# MG 16:0

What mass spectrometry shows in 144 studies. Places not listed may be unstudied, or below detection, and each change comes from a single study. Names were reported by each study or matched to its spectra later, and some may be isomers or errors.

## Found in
* blood plasma (Homo sapiens) — 15 studies
* liver (Mus musculus) — 13 studies
* blood serum (Mus musculus) — 13 studies
* blood serum (Homo sapiens) — 9 studies
* blood plasma (Mus musculus) — 5 studies
* feces (Homo sapiens) — 4 studies
* brain (Mus musculus) — 4 studies
* heart (Mus musculus) — 4 studies
* kidney (Mus musculus) — 3 studies
* lung (Mus musculus) — 3 studies
* cecal contents (Mus musculus) — 3 studies
* feces (Mus musculus) — 3 studies
* leaf (Arabidopsis thaliana) — 2 studies
* head (Drosophila melanogaster) — 2 studies
* cultured cells (Escherichia coli) — 2 studies
* urine (Homo sapiens) — 2 studies
* HEK293 cells (Homo sapiens) — 2 studies
* iPSC-derived microglia (Homo sapiens) — 2 studies
* embryo (Hordeum vulgare) — 2 studies
* brain (Mesocricetus auratus) — 2 studies
* sciatic nerve (Mus musculus) — 2 studies
* cerebral cortex (Mus musculus) — 2 studies
* skeletal muscle (Mus musculus) — 2 studies
* heart (Rattus norvegicus) — 2 studies
* liver (Rattus norvegicus) — 2 studies
* hippocampus (Rattus norvegicus) — 2 studies
* right ventricle (Rattus norvegicus) — 2 studies
* cultured cells (Acinetobacter johnsonii) — 1 study
* cultured cells (Acinetobacter radioresistens) — 1 study
* bulb (Allium sativum) — 1 study
* seedling (Arabidopsis thaliana) — 1 study
* seedling shoots (Arabidopsis thaliana) — 1 study
* inflorescence (Arabidopsis thaliana) — 1 study
* root (Arabidopsis thaliana) — 1 study
* cultured cells (Auxenochlorella protothecoides) — 1 study
* cultured cells (Beauveria bassiana) — 1 study
* skeletal muscle (Bos taurus) — 1 study
* blood plasma (Bos taurus) — 1 study
* uterine fluid (Bos taurus) — 1 study
* duodenum (Canis lupus familiaris) — 1 study
* ileum (Canis lupus familiaris) — 1 study
* colon (Canis lupus familiaris) — 1 study
* rectum (Canis lupus familiaris) — 1 study
* MDCK cells (Canis lupus familiaris) — 1 study
* cultured cells (Chlamydomonas reinhardtii) — 1 study
* whole body (Drosophila melanogaster) — 1 study
* larva (Duponchelia fovealis) — 1 study
* larva (Duponchelia fovealis with Beauveria bassiana) — 1 study
* feces (Felis catus) — 1 study
* fruit (Fragaria x ananassa) — 1 study
* breast (Homo sapiens) — 1 study
* MDA-MB-468 cells (Homo sapiens) — 1 study
* cerebrospinal fluid (Homo sapiens) — 1 study
* armpit skin surface (Homo sapiens) — 1 study
* PC-3 cells (Homo sapiens) — 1 study
* K562 cells (Homo sapiens) — 1 study
* breast milk (Homo sapiens) — 1 study
* liver (Homo sapiens) — 1 study
* feces (Homo sapiens with microbial community) — 1 study
* hepatocytes (Homo sapiens) — 1 study
* brain organoids (Homo sapiens) — 1 study
* fallopian tube epithelial cells (Homo sapiens) — 1 study
* ovarian cancer cells (Homo sapiens) — 1 study
* cerebellum (Homo sapiens) — 1 study
* inferior temporal gyrus (Homo sapiens) — 1 study
* rectal tumor (Homo sapiens) — 1 study
* MIA PaCa-2 cells (Homo sapiens) — 1 study
* dorsolateral prefrontal cortex (Homo sapiens) — 1 study
* microglia (Homo sapiens) — 1 study
* leaf (Lactuca sativa) — 1 study
* seed (Lens culinaris) — 1 study
* fruit (Malus domestica) — 1 study
* blood plasma (Mirounga angustirostris) — 1 study
* cultured cells (Mortierella alpina) — 1 study
* hindbrain (Mus musculus) — 1 study
* retina (Mus musculus) — 1 study
* cecal contents (Mus musculus with Clostridioides difficile) — 1 study
* epididymal adipose tissue (Mus musculus) — 1 study
* cecum (Mus musculus) — 1 study
* cecum (Mus musculus with Bacteroides thetaiotaomicron) — 1 study
* bone marrow-derived macrophages (Mus musculus) — 1 study
* cecal contents (Mus musculus with Clostridium sporogenes) — 1 study
* feces (Mus musculus with Clostridium sporogenes) — 1 study
* urine (Mus musculus) — 1 study
* liver tumor (Mus musculus) — 1 study
* blood plasma (Mus musculus with Plasmodium chabaudi) — 1 study
* alveolar macrophages (Mus musculus) — 1 study
* cultured kidney cells (Mus musculus) — 1 study
* colon contents (Mus musculus) — 1 study
* colon mucosa (Mus musculus) — 1 study
* stomach contents (Mus musculus) — 1 study
* proximal small intestine contents (Mus musculus) — 1 study
* mid small intestine contents (Mus musculus) — 1 study
* distal small intestine contents (Mus musculus) — 1 study
* gastrocnemius muscle (Mus musculus) — 1 study
* microglia (Mus musculus) — 1 study
* cortex (Mus musculus) — 1 study
* white adipose tissue (Myotis lucifugus) — 1 study
* leaf (Nicotiana tabacum) — 1 study
* leaf (Nicotiana tabacum with Cucumber mosaic virus) — 1 study
* leaf (Ocimum basilicum) — 1 study
* whole plant (Oryza sativa) — 1 study
* leaf (Oryza sativa) — 1 study
* leaf (Panicum maximum) — 1 study
* fruit (Phoenix dactylifera) — 1 study
* brain (Rattus norvegicus) — 1 study
* blood plasma (Rattus norvegicus) — 1 study
* duodenum (Rattus norvegicus) — 1 study
* ileum (Rattus norvegicus) — 1 study
* placenta (Rattus norvegicus) — 1 study
* supraspinatus muscle (Rattus norvegicus) — 1 study
* esophageal epithelium (Rattus norvegicus) — 1 study
* gastrocnemius muscle (Rattus norvegicus) — 1 study
* kidney (Rattus norvegicus) — 1 study
* lung (Rattus norvegicus) — 1 study
* white adipose tissue (Rattus norvegicus) — 1 study
* cultured cells (Salmonella enterica) — 1 study
* fruit (Solanum lycopersicum) — 1 study
* cultured cells (Staphylococcus aureus) — 1 study
* feces (Sus scrofa) — 1 study
* feces (Sus scrofa with Escherichia coli) — 1 study
* seed (Vigna unguiculata) — 1 study
* feces (microbial community with Canis lupus familiaris) — 1 study
* feces (microbial community with Homo sapiens) — 1 study

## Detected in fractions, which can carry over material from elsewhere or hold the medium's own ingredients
* cultured cells, culture medium (Acinetobacter johnsonii) — 1 study
* cultured cells, culture medium (Acinetobacter radioresistens) — 1 study
* egg, lipid extract (Apis mellifera) — 1 study
* cultured cells, culture medium (Escherichia coli) — 1 study
* skeletal muscle, mitochondrial matrix (Mus musculus) — 1 study
* skeletal muscle, extramitochondrial buffer (Mus musculus) — 1 study
* skeletal muscle, mitochondria (Mus musculus) — 1 study
* C2C12 myotubes, culture medium (Mus musculus) — 1 study
* HL-1 cells, culture medium (Mus musculus) — 1 study

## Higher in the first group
* antibiotic cocktail vs normal drinking water, both exposed to air [serum of adult male C57BL/6J mice]: 1.7-fold (n=7)
* offspring high-fat diet vs control diet, mothers on control diet [serum of adult male C57BL/6J mice]: 2-fold (n=7)
* STZ plus high-fat diet (STAM) vs control at 7 weeks of age [serum of male C57BL/6 STAM-model mice at 7 weeks of age]: 2.6-fold (n=5)
* 30 h after C. difficile challenge vs before challenge [cecal content of cefoperazone-treated adult C57BL/6 mice]: 1.8-fold (n=7)
* MOPS rich medium vs MOPS minimal medium, growth stages pooled [Escherichia coli BW25113 cells grown in MOPS rich medium vs Escherichia coli BW25113 cells grown in MOPS minimal medium with glucose]: 4-fold (n=12)
* ozone vs air, both on control water [lung tissue of adult male C57BL/6J mice]: 1.8-fold (n=8)
* homocysteine medium (12 h) vs methionine medium [human MDA-MB-468 breast cancer cells]: 2.3-fold (n=4)
* homocysteine medium (24 h) vs methionine medium [human MDA-MB-468 breast cancer cells]: 1.8-fold (n=4)
* homocysteine medium (48 h) vs methionine medium [human MDA-MB-468 breast cancer cells]: 2.3-fold (n=4)
* germinated 24 h (30 °C, 6 h light, 110% water) vs soaked 5 h [seeds of cowpea (Vigna unguiculata)]: 2.5-fold (n=3)
* 35 °C vs 25 °C germination, both dark and 80% water [seeds of cowpea (Vigna unguiculata)]: 2.3-fold (n=3)
* early imbibition at 25°C (12 h) vs dry seeds [seeds of Lens culinaris cv. Anicia]: 4.2-fold (n=3)
* early imbibition at 30°C (8 h) vs dry seeds [seeds of Lens culinaris cv. Anicia]: 3.3-fold (n=3)

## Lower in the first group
* 30 min vs 0 min of insulin infusion, early fasting [blood plasma of fasting northern elephant seals]: 1.8-fold (n=5)
* TgLC vs TgL mice after tamoxifen, both fasted [serum of adult mice]: 3.8-fold (n=4)
* PTEN, TP53, CDKN2A and CDKN2B knockout vs wild type, both 4 months old [human iPSC-derived brain organoids]: 2.8-fold (n=5)
* restraint stress (collected immediately) vs naive [caecal contents of adult male conventional C57BL/6J mice]: 2.8-fold (n=7)
* restraint stress (collected immediately) vs naive [caecal contents of adult male colonized germ-free C57BL/6J mice]: 2.9-fold (n=7)
* monocrotaline with vehicle vs control [right ventricular free wall of adult male rats]: 1.9-fold (n=10)